== Alpha-1-antitrypsin 1-6 (Serpina1f) in Mus musculus ==

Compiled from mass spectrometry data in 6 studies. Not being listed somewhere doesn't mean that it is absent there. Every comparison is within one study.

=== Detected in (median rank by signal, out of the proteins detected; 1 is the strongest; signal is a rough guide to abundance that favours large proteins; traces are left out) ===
- sperm | rank 300 of 3800 (2 studies, 260 to 350)
- urine | rank 1400 of 2000 (1 study)
- kidney | rank 3200 of 5100 (3 studies, 2100 to 3200)

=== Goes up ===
- kidney of mice with hepatocyte-specific Uox deletion and control mice; liver-specific Uox knockout vs control: 1.7-fold (n=6)
- 24 h urine collections from adult LRP2(fl/fl);apoE-Cre mice; proximal tubule megalin deletion vs Cre-negative control, before cardiac arrest and CPR: 12-fold (n=2)